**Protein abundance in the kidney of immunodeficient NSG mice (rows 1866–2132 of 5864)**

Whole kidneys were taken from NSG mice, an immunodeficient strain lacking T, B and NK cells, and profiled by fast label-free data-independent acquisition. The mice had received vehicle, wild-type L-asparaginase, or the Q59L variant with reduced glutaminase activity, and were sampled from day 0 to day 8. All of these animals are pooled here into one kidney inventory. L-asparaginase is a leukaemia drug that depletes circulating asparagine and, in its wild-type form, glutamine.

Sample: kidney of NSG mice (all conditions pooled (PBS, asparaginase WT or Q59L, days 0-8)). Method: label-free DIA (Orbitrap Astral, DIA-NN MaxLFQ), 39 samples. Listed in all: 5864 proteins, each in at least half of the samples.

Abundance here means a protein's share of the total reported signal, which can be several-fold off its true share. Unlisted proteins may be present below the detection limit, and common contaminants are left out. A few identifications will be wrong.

rank	gene name	accession	name	abundance (ppm)	detected in
1866	Slc22a1	O08966	Solute carrier family 22 member 1	69	39/39
1867	Camk1	Q91YS8	Calcium/calmodulin-dependent protein kinase type 1	69	39/39
1868	Ush1c	Q9ES64	Harmonin	69	39/39
1869	Prorsd1	Q9D820	Prolyl-tRNA synthetase associated domain-containing protein 1	69	39/39
1870	Lamb2	Q61292	Laminin subunit beta-2	68	39/39
1871	Mrps24	Q9CQV5	Small ribosomal subunit protein uS3m	68	38/39
1872	Mrpl41	Q9CQN7	Large ribosomal subunit protein mL41	68	39/39
1873	Rai14	Q9EP71	Ankycorbin	68	39/39
1874	Srsf10	Q9R0U0	Serine/arginine-rich splicing factor 10	68	39/39
1875	Psmd8	Q9CX56	26S proteasome non-ATPase regulatory subunit 8	68	39/39
1876	Ugt3a1	Q3UP75	UDP-glucuronosyltransferase 3A1	68	39/39
1877	Myg1	Q9JK81	MYG1 exonuclease	68	39/39
1878	Naip1	Q9QWK5	Baculoviral IAP repeat-containing protein 1a	68	39/39
1879	Tinagl1	Q99JR5	Tubulointerstitial nephritis antigen-like	68	39/39
1880	Tmed2	Q9R0Q3	Transmembrane emp24 domain-containing protein 2	68	39/39
1881	Nudt4	Q8R2U6	Diphosphoinositol polyphosphate phosphohydrolase 2	68	39/39
1882	Naga	Q9QWR8	Alpha-N-acetylgalactosaminidase	68	39/39
1883	Oxa1l	Q8BGA9	Mitochondrial inner membrane protein OXA1L	68	39/39
1884	Ca15	Q99N23	Carbonic anhydrase 15	68	35/39
1885	Plod1	Q9R0E2	Procollagen-lysine,2-oxoglutarate 5-dioxygenase 1	68	38/39
1886	Rbm14	Q8C2Q3	RNA-binding protein 14	68	39/39
1887	Qars1	Q8BML9	Glutamine--tRNA ligase	68	39/39
1888	Slc16a1	P53986	Monocarboxylate transporter 1	68	39/39
1889	Plin3	Q9DBG5	Perilipin-3	67	39/39
1890	Vcam1	P29533	Vascular cell adhesion protein 1	67	38/39
1891	Pdcd10	Q8VE70	Programmed cell death protein 10	67	39/39
1892	Tpp2	Q64514	Tripeptidyl-peptidase 2	67	39/39
1893	Akap8	Q9DBR0	A-kinase anchor protein 8	67	39/39
1894	Rragc	Q99K70	Ras-related GTP-binding protein C	67	39/39
1895	Pabpn1	Q8CCS6	Polyadenylate-binding protein 2	67	37/39
1896	Mtch2	Q791V5	Mitochondrial carrier homolog 2	67	39/39
1897	Akap12	Q9WTQ5	A-kinase anchor protein 12	67	39/39
1898	Itpr1	P11881	Inositol 1,4,5-trisphosphate-gated calcium channel ITPR1	67	39/39
1899	Aak1	Q3UHJ0	AP2-associated protein kinase 1	67	39/39
1900	Atp6ap1	Q9R1Q9	V-type proton ATPase subunit S1	67	39/39
1901	Snrpa	Q62189	U1 small nuclear ribonucleoprotein A	67	39/39
1902	Gpt	Q8QZR5	Alanine aminotransferase 1	67	39/39
1903	Nqo1	Q64669	NAD(P)H dehydrogenase [quinone] 1	67	39/39
1904	Surf4	Q64310	Surfeit locus protein 4	67	35/39
1905	Myom2	Q14BI5	Myomesin 2	67	22/39
1906	Mia3	Q8BI84	Transport and Golgi organization protein 1 homolog	67	39/39
1907	Hnrnpdl	Q9Z130	Heterogeneous nuclear ribonucleoprotein D-like	66	39/39
1908	Cyp2d22	Q9JKY7	Cytochrome P450	66	39/39
1909	Tomm40	Q9QYA2	Mitochondrial import receptor subunit TOM40 homolog	66	39/39
1910	Dhx15	O35286	ATP-dependent RNA helicase DHX15	66	39/39
1911	Appl1	Q8K3H0	DCC-interacting protein 13-alpha	66	39/39
1912	Osbp	Q3B7Z2	Oxysterol-binding protein 1	66	39/39
1913	Fxn	O35943	Frataxin, mitochondrial	66	39/39
1914	Skt	A2AQ25	Sickle tail protein	66	39/39
1915	Tmigd1	Q9D7L8	Transmembrane and immunoglobulin domain-containing protein 1	66	39/39
1916	Aarsd1	Q3THG9	Alanyl-tRNA editing protein Aarsd1	66	39/39
1917	Wdr7	Q920I9	WD repeat-containing protein 7	66	39/39
1918	Vcpip1	Q8CDG3	Deubiquitinating protein VCPIP1	66	39/39
1919	Fubp3	A2AJ72	Far upstream element (FUSE) binding protein 3	66	39/39
1920	Rars2	Q3U186	Probable arginine--tRNA ligase, mitochondrial	66	39/39
1921	Nectin1	Q9JKF6	Nectin-1	66	37/39
1922	Sugt1	Q9CX34	Protein SGT1 homolog	66	39/39
1923	Nmral1	Q8K2T1	NmrA-like family domain-containing protein 1	66	39/39
1924	Tjp2	Q9Z0U1	Tight junction protein 2	66	39/39
1925	Slc12a2	P55012	Solute carrier family 12 member 2	66	39/39
1926	Stam2	O88811	Signal transducing adapter molecule 2	65	39/39
1927	Cul3	Q9JLV5	Cullin-3	65	39/39
1928	Slc23a1	Q9Z2J0	Solute carrier family 23 member 1	65	39/39
1929	Ilf3	Q9Z1X4	Interleukin enhancer-binding factor 3	65	39/39
1930	Ppp1r1b	Q60829	Protein phosphatase 1 regulatory subunit 1B	65	38/39
1931	Slc6a20b	O88575	Sodium- and chloride-dependent transporter XTRP3B	65	36/39
1932	Bckdk	O55028	Branched-chain alpha-ketoacid dehydrogenase kinase	65	39/39
1933	Supt16h	Q920B9	FACT complex subunit SPT16	65	39/39
1934	Hmgn5	Q9JL35	High mobility group nucleosome-binding domain-containing protein 5	65	39/39
1935	Lrrc47	Q505F5	Leucine-rich repeat-containing protein 47	65	39/39
1936	Ppm1h	Q3UYC0	Protein phosphatase 1H	65	39/39
1937	Dhrs11	Q3U0B3	Dehydrogenase/reductase SDR family member 11	65	39/39
1938	Pgk2	P09041	Phosphoglycerate kinase 2	65	35/39
1939	Igbp1	Q61249	Immunoglobulin-binding protein 1	65	39/39
1940	Hspa12a	Q8K0U4	Heat shock 70 kDa protein 12A	65	39/39
1941	Vps13c	Q8BX70	Intermembrane lipid transfer protein VPS13C	65	39/39
1942	Gnl1	P36916	Guanine nucleotide-binding protein-like 1	65	38/39
1943	Wipi2	Q80W47	WD repeat domain phosphoinositide-interacting protein 2	65	39/39
1944	Ptgr1	Q91YR9	Prostaglandin reductase 1	65	39/39
1945	Emilin1	Q99K41	EMILIN-1	65	39/39
1946	Slc5a10	Q5SWY8	Sodium/mannose cotransporter SLC5A10	65	36/39
1947	Rbm10	Q99KG3	RNA-binding protein 10	65	39/39
1948	Coro1b	Q9WUM3	Coronin-1B	65	38/39
1949	Dnm1l	Q8K1M6	Dynamin-1-like protein	65	39/39
1950	Mindy1	Q76LS9	Ubiquitin carboxyl-terminal hydrolase MINDY-1	65	39/39
1951	Pnpla8	Q8K1N1	Calcium-independent phospholipase A2-gamma	65	39/39
1952	Fat1	A0A087WRT4	FAT atypical cadherin 1	65	37/39
1953	Commd2	Q8BXC6	COMM domain-containing protein 2	64	39/39
1954	Rbbp4	Q60972	Histone-binding protein RBBP4	64	39/39
1955	Armc10	Q9D0L7	Armadillo repeat-containing protein 10	64	35/39
1956	Prelp	Q9JK53	Prolargin	64	39/39
1957	Arpp19	P56212	cAMP-regulated phosphoprotein 19	64	39/39
1958	Fkbp15	Q6P9Q6	FK506-binding protein 15	64	39/39
1959	Mrpl18	Q9CQL5	Large ribosomal subunit protein uL18m	64	39/39
1960	Fggy	A2AJL3	FGGY carbohydrate kinase domain-containing protein	64	39/39
1961	Lpcat3	Q91V01	Lysophospholipid acyltransferase 5	64	39/39
1962	Ube2r2	Q6ZWZ2	Ubiquitin-conjugating enzyme E2 R2	64	38/39
1963	Fnbp1l	Q8K012	Formin-binding protein 1-like	64	39/39
1964	Map2k4	P47809	Dual specificity mitogen-activated protein kinase kinase 4	64	38/39
1965	Ccdc91	Q9D8L5	Coiled-coil domain-containing protein 91	64	39/39
1966	Trir	Q9D735	Telomerase RNA component interacting RNase	64	39/39
1967	Parp1	P11103	Poly [ADP-ribose] polymerase 1	64	39/39
1968	Gga1	Q8R0H9	ADP-ribosylation factor-binding protein GGA1	64	39/39
1969	Tnxb	A0A5F8MPH8	Tenascin XB	64	39/39
1970	Hsd17b12	O70503	Very-long-chain 3-oxoacyl-CoA reductase	64	38/39
1971	Slc5a1	Q8C3K6	Sodium/glucose cotransporter 1	64	34/39
1972	Sacs	Q9JLC8	Sacsin	64	22/39
1973	Cyb5b	Q9CQX2	Cytochrome b5 type B	64	39/39
1974	Galns	Q571E4	N-acetylgalactosamine-6-sulfatase	64	39/39
1975	Rnaset2a/Rnaset2b	C0HKG5	Ribonuclease T2-A	64	36/39
1976	Slc25a22	Q9D6M3	Mitochondrial glutamate carrier 1	64	38/39
1977	Cstf2	Q8BIQ5	Cleavage stimulation factor subunit 2	63	39/39
1978	Rbm17	Q8JZX4	Splicing factor 45	63	39/39
1979	Ccdc93	Q7TQK5	Coiled-coil domain-containing protein 93	63	39/39
1980	Aspscr1	Q8VBT9	Tether containing UBX domain for GLUT4	63	39/39
1981	Arfgap2	Q99K28	ADP-ribosylation factor GTPase-activating protein 2	63	39/39
1982	Mrpl44	Q9CY73	Large ribosomal subunit protein mL44	63	39/39
1983	Sf3a2	Q62203	Splicing factor 3A subunit 2	63	39/39
1984	Pabpc4	Q6PHQ9	Polyadenylate-binding protein	63	39/39
1985	Tspan8	Q8R3G9	Tetraspanin-8	63	39/39
1986	Pxn	Q8VI36	Paxillin	63	39/39
1987	Cystm1	Q8K353	Cysteine-rich and transmembrane domain-containing protein 1	63	39/39
1988	Syap1	Q9D5V6	Synapse-associated protein 1	63	39/39
1989	Mrpl4	Q9DCU6	Large ribosomal subunit protein uL4m	63	39/39
1990	Mavs	Q8VCF0	Mitochondrial antiviral-signaling protein	63	38/39
1991	Mrps27	Q8BK72	Small ribosomal subunit protein mS27	63	39/39
1992	Mrpl10	Q3TBW2	Large ribosomal subunit protein uL10m	63	37/39
1993	Nol3	Q9D1X0	Nucleolar protein 3	63	39/39
1994	Rpl23	P62830	Large ribosomal subunit protein uL14	63	39/39
1995	Ndrg2	Q9QYG0	Protein NDRG2	63	39/39
1996	Irgm1	Q60766	Immunity-related GTPase family M protein 1	63	39/39
1997	Osbpl11	Q8CI95	Oxysterol-binding protein-related protein 11	63	38/39
1998	Golga3	P55937	Golgin subfamily A member 3	63	39/39
1999	Flnc	Q8VHX6	Filamin-C	63	36/39
2000	Pfdn5	Q9WU28	Prefoldin subunit 5	62	39/39
2001	Hmgb3	O54879	High mobility group protein B3	62	39/39
2002	Hspa4l	P48722	Heat shock 70 kDa protein 4L	62	39/39
2003	Rbm39	Q8VH51	RNA-binding protein 39	62	39/39
2004	Dnajb4	Q9D832	DnaJ homolog subfamily B member 4	62	39/39
2005	C2cd2l	Q80X80	Phospholipid transfer protein C2CD2L	62	39/39
2006	Bloc1s4	Q8VED2	Biogenesis of lysosome-related organelles complex 1 subunit 4	62	37/39
2007	Atp1b3	P97370	Sodium/potassium-transporting ATPase subunit beta-3	62	35/39
2008	Sdhaf4	Q8BTE0	Succinate dehydrogenase assembly factor 4, mitochondrial	62	39/39
2009	Exoc7	O35250	Exocyst complex component 7	62	39/39
2010	Eif2a	Q8BJW6	Eukaryotic translation initiation factor 2A	62	39/39
2011	Tm9sf2	P58021	Transmembrane 9 superfamily member 2	62	39/39
2012	Rnf213	E9Q555	E3 ubiquitin-protein ligase RNF213	62	39/39
2013	Ppt2	O35448	Lysosomal thioesterase PPT2	62	39/39
2014	Pfkl	P12382	ATP-dependent 6-phosphofructokinase, liver type	62	39/39
2015	Pecam1	Q08481	Platelet endothelial cell adhesion molecule	62	39/39
2016	Slco1a1	Q9QXZ6	Solute carrier organic anion transporter family member 1A1	62	39/39
2017	Mrps17	Q9CQE3	Small ribosomal subunit protein uS17m	62	39/39
2018	Pex39	Q9D727	Peroxisomal biogenesis factor 39	62	38/39
2019	Arfgap1	Q9EPJ9	ADP-ribosylation factor GTPase-activating protein 1	62	38/39
2020	Chm	Q9QXG2	Rab proteins geranylgeranyltransferase component A 1	62	39/39
2021	Coro7	Q9D2V7	Coronin-7	61	39/39
2022	Man1a1	P45700	Mannosyl-oligosaccharide 1,2-alpha-mannosidase IA	61	39/39
2023	Mtnd4	P03911	NADH-ubiquinone oxidoreductase chain 4	61	39/39
2024	Thnsl2	Q80W22	Threonine synthase-like 2	61	39/39
2025	Mthfsl	L7N466	5-formyltetrahydrofolate cyclo-ligase	61	39/39
2026	Safb	D3YXK2	Scaffold attachment factor B1	61	39/39
2027	Ncln	Q8VCM8	BOS complex subunit NCLN	61	39/39
2028	Coq5	Q9CXI0	2-methoxy-6-polyprenyl-1,4-benzoquinol methylase, mitochondrial	61	39/39
2029	Mars1	Q68FL6	Methionine--tRNA ligase, cytoplasmic	61	39/39
2030	Parva	Q9EPC1	Alpha-parvin	61	39/39
2031	Agpat3	Q9D517	1-acyl-sn-glycerol-3-phosphate acyltransferase gamma	61	39/39
2032	Plvap	Q91VC4	Plasmalemma vesicle-associated protein	61	39/39
2033	Sf3b1	Q99NB9	Splicing factor 3B subunit 1	61	39/39
2034	Man2b1	O09159	Lysosomal alpha-mannosidase	61	39/39
2035	Rap1a	P62835	Ras-related protein Rap-1A	61	39/39
2036	Nt5c2	Q3V1L4	Cytosolic purine 5'-nucleotidase	61	39/39
2037	Arpin	Q9D0A3	Arpin	61	39/39
2038	Serpinf1	P97298	Pigment epithelium-derived factor	61	39/39
2039	Xrcc6	P23475	X-ray repair cross-complementing protein 6	61	39/39
2040	Manf	Q9CXI5	Mesencephalic astrocyte-derived neurotrophic factor	61	39/39
2041	Chmp3	Q9CQ10	Charged multivesicular body protein 3	61	39/39
2042	Mrpl13	Q9D1P0	Large ribosomal subunit protein uL13m	60	39/39
2043	Nhlrc2	Q8BZW8	NHL repeat-containing protein 2	60	39/39
2044	Eif3m	Q99JX4	Eukaryotic translation initiation factor 3 subunit M	60	39/39
2045	Mttp	O08601	Microsomal triglyceride transfer protein large subunit	60	39/39
2046	Ptpn11	P35235	Tyrosine-protein phosphatase non-receptor type 11	60	39/39
2047	Itsn2	Q9Z0R6	Intersectin-2	60	39/39
2048	Gsta4	P24472	Glutathione S-transferase A4	60	39/39
2049	Mrpl22	Q8BU88	Large ribosomal subunit protein uL22m	60	39/39
2050	Tm9sf4	Q8BH24	Transmembrane 9 superfamily member 4	60	38/39
2051	C1qtnf9	Q4ZJN1	Complement C1q and tumor necrosis factor-related protein 9	60	36/39
2052	Vnn1	Q9Z0K8	Pantetheinase	60	39/39
2053	Araf	P04627	Serine/threonine-protein kinase A-Raf	60	39/39
2054	Ankfy1	Q810B6	Rabankyrin-5	60	39/39
2055	Pym1	Q8CHP5	Partner of Y14 and mago	60	39/39
2056	Hcfc1	Q61191	Host cell factor 1	60	39/39
2057	Cfdp1	O88271	Craniofacial development protein 1	60	39/39
2058	Chordc1	Q9D1P4	Cysteine and histidine-rich domain-containing protein 1	60	39/39
2059	Htatsf1	Q8BGC0	17S U2 SnRNP complex component HTATSF1	60	39/39
2060	Plekha7	Q3UIL6	Pleckstrin homology domain-containing family A member 7	60	39/39
2061	Rufy1	Q8BIJ7	RUN and FYVE domain-containing protein 1	60	39/39
2062	Folh1	O35409	Glutamate carboxypeptidase 2	60	39/39
2063	Bicd1	Q8BR07	Protein bicaudal D homolog 1	60	38/39
2064	Dpyd	Q8CHR6	Dihydropyrimidine dehydrogenase [NADP(+)]	60	39/39
2065	Pak1	O88643	Serine/threonine-protein kinase PAK 1	60	39/39
2066	Uchl5	Q9WUP7	Ubiquitin carboxyl-terminal hydrolase isozyme L5	60	39/39
2067	Fam107b	Q3TGF2	Protein FAM107B	59	39/39
2068	Rpl31	P62900	Large ribosomal subunit protein eL31	59	39/39
2069	Apip	Q9WVQ5	Methylthioribulose-1-phosphate dehydratase	59	39/39
2070	Hnrnph3	D3Z3N4	Heterogeneous nuclear ribonucleoprotein H3	59	39/39
2071	Lman1	Q9D0F3	Protein ERGIC-53	59	39/39
2072	Dag1	Q62165	Dystroglycan 1	59	39/39
2073	Snx27	Q3UHD6	Sorting nexin-27	59	39/39
2074	Mov10	P23249	Putative helicase MOV-10	59	39/39
2075	Prmt5	Q8CIG8	Protein arginine N-methyltransferase 5	59	39/39
2076	Srp72	F8VQC1	Signal recognition particle subunit SRP72	59	39/39
2077	Glyr1	Q922P9	Cytokine-like nuclear factor N-PAC	59	39/39
2078	Fam98b	Q80VD1	Protein FAM98B	59	39/39
2079	Tmed9	Q99KF1	Transmembrane emp24 domain-containing protein 9	59	39/39
2080	Derl1	Q99J56	Derlin-1	59	35/39
2081	Arhgap29	Q8CGF1	Rho GTPase-activating protein 29	59	34/39
2082	Cmas	Q99KK2	N-acylneuraminate cytidylyltransferase	59	39/39
2083	Tbc1d10a	P58802	TBC1 domain family member 10A	59	39/39
2084	Il1rap	Q61730	Interleukin-1 receptor accessory protein	59	39/39
2085	Gfus	P23591	GDP-L-fucose synthase	59	39/39
2086	Unc119b	Q8C4B4	Protein unc-119 homolog B	59	39/39
2087	Ddx49	Q4FZF3	Probable ATP-dependent RNA helicase DDX49	59	35/39
2088	Eipr1	Q8K0G5	EARP and GARP complex-interacting protein 1	59	39/39
2089	Psme4	Q5SSW2	Proteasome activator complex subunit 4	59	39/39
2090	Glg1	Q61543	Golgi apparatus protein 1	59	39/39
2091	Psd4	Q8BLR5	PH and SEC7 domain-containing protein 4	59	24/39
2092	Marcksl1	P28667	MARCKS-related protein	59	39/39
2093	Prpsap1	Q9D0M1	Phosphoribosyl pyrophosphate synthase-associated protein 1	59	39/39
2094	Q6PIU9	Q6PIU9	Uncharacterized protein FLJ45252 homolog	58	39/39
2095	Atp2b1	G5E829	Plasma membrane calcium-transporting ATPase 1	58	39/39
2096	Ppp3ca	P63328	Protein phosphatase 3 catalytic subunit alpha	58	39/39
2097	Stk24	Q99KH8	Serine/threonine-protein kinase 24	58	39/39
2098	Prkag1	O54950	5'-AMP-activated protein kinase subunit gamma-1	58	39/39
2099	Cpsf7	Q8BTV2	Cleavage and polyadenylation specificity factor subunit 7	58	39/39
2100	Bub3	Q9WVA3	Mitotic checkpoint protein BUB3	58	39/39
2101	Anks4b	Q8K3X6	Ankyrin repeat and SAM domain-containing protein 4B	58	39/39
2102	Usp14	Q9JMA1	Ubiquitin carboxyl-terminal hydrolase 14	58	39/39
2103	Mrpl38	Q8K2M0	Large ribosomal subunit protein mL38	58	39/39
2104	Zdbf2	Q5SS00	DBF4-type zinc finger-containing protein 2 homolog	58	36/39
2105	Ccar1	Q8CH18	Cell division cycle and apoptosis regulator protein 1	58	39/39
2106	Gmds	Q8K0C9	GDP-mannose 4,6 dehydratase	58	39/39
2107	Adam10	O35598	Disintegrin and metalloproteinase domain-containing protein 10	58	37/39
2108	Mgam	A0A571BF69	Sucrase-isomaltase, intestinal	58	39/39
2109	Akap1	O08715	A-kinase anchor protein 1, mitochondrial	58	39/39
2110	Kctd12	Q6WVG3	BTB/POZ domain-containing protein KCTD12	58	39/39
2111	Slc22a22	Q8R0S9	Solute carrier family 22 member 22	58	39/39
2112	Mogs	Q80UM7	Mannosyl-oligosaccharide glucosidase	58	39/39
2113	Tom1	O88746	Target of Myb1 membrane trafficking protein	58	39/39
2114	Lsm12	Q9D0R8	Protein LSM12	58	39/39
2115	Top1	Q04750	DNA topoisomerase 1	57	39/39
2116	Larp4b	Q6A0A2	La-related protein 4B	57	39/39
2117	Sp100	O35892	Nuclear autoantigen Sp-100	57	37/39
2118	Ap3s1	Q9DCR2	AP-3 complex subunit sigma-1	57	39/39
2119	Rab9a	Q9R0M6	Ras-related protein Rab-9A	57	39/39
2120	Slc12a3	P59158	Solute carrier family 12 member 3	57	39/39
2121	Slco1a4	Q9EP96	Solute carrier organic anion transporter family member 1A4	57	34/39
2122	Kpna3	O35344	Importin subunit alpha-4	57	39/39
2123	Vps36	Q91XD6	Vacuolar protein-sorting-associated protein 36	57	39/39
2124	Pbdc1	Q9D0B6	Protein PBDC1	57	39/39
2125	Pals2	Q9JLB0	Protein PALS2	57	39/39
2126	Tmcc3	Q8R310	Transmembrane and coiled-coil domain protein 3	57	32/39
2127	Srp68	Q8BMA6	Signal recognition particle subunit SRP68	57	39/39
2128	Sf3a3	Q9D554	Splicing factor 3A subunit 3	57	39/39
2129	Mgll	O35678	Monoglyceride lipase	57	38/39
2130	Gpld1	O70362	Phosphatidylinositol-glycan-specific phospholipase D	57	37/39
2131	Uck1	P52623	Uridine-cytidine kinase 1	57	39/39
2132	Plekhg3	Q4VAC9	Pleckstrin homology domain-containing family G member 3	57	39/39